RAD23A UV excision repair protein RAD23, Macaca fascicularis

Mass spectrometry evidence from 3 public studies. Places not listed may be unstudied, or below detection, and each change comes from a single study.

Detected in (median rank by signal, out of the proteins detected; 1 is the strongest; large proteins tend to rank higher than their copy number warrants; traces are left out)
* liver — rank 2200 of 4300 (1 study)
* cerebral cortex — rank 2500 of 5300 (1 study)
* spinal cord — rank 3000 of 5200 (1 study)

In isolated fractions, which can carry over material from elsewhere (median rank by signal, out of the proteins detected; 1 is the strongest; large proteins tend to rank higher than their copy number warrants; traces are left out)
* cerebral cortex, synaptosomes — rank 550 of 7900 (1 study)